# ANXA4 (Annexin) in Cavia porcellus

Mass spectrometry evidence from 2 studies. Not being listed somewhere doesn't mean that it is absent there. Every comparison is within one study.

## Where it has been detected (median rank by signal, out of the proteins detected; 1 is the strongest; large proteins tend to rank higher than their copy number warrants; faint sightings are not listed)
choroid; #270 of 6700 (1 study)
sclera; #450 of 6100 (1 study)
cochlea; #720 of 1300 (1 study)
retina; #1700 of 6600 (1 study)